== si:ch211-113a14.18 (Histone H1) in Danio rerio ==

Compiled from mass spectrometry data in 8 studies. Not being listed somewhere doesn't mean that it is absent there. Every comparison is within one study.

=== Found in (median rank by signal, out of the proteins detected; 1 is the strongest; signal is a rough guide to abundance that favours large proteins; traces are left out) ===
- endothelial cells [rank 21 of 2000 (1 study)]
- larval trunk [rank 65 of 5700 (1 study)]
- medulla oblongata [rank 120 of 580 (1 study)]
- heart [rank 360 of 1200 (1 study)]
- embryo [rank 990 of 2200 (2 studies, 120 to 1900)]
- eye [rank 980 of 1700 (2 studies, 250 to 1700)]